**Drosophila melanogaster EG:125H10.1 (SD17974p)**

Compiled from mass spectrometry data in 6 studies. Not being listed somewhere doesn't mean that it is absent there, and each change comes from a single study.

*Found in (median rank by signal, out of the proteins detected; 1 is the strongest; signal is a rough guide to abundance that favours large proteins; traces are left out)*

• trachea; rank 260 of 700 (1 study)
• prepupa; rank 1000 of 6900 (1 study)
• larva; rank 930 of 5100 (2 studies, 670 to 1200)
• head; rank 1700 of 5300 (1 study)

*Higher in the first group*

• fat body of third instar Drosophila melanogaster larvae | POLγ exonuclease-deficient mtDNA mutator vs tamas wild-type control | 3.5x (n=4)
• wing imaginal discs of third-instar larvae of Drosophila melanogaster | RpS3 heterozygous mutant vs wild type | 1.9x (n=3)

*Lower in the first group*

• indirect flight muscles of adult Drosophila melanogaster | salm knockdown vs wild type | 1.4x (n=2)

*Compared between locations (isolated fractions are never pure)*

• Drosophila melanogaster | jump muscle vs flight muscle | 1.4x lower (n=2)